# Faim2 Protein lifeguard 2 in Rattus norvegicus

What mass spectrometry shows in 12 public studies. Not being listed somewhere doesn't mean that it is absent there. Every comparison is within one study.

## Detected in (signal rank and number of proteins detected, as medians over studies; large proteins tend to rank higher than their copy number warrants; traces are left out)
* spinal cord [no. 1600 of 4900 (3 studies, 1400 to 3900)]
* hippocampus [no. 2100 of 6400 (4 studies, 1400 to 2900)]
* frontal cortex [no. 2200 of 4800 (1 study)]
* medial amygdala [no. 2300 of 4500 (1 study)]
* neurointermediate lobe of pituitary [no. 3400 of 7400 (2 studies, 3200 to 3700)]

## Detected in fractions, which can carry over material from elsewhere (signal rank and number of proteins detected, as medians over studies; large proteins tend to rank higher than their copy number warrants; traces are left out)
* brain, synaptic vesicles [no. 320 of 3200 (1 study)]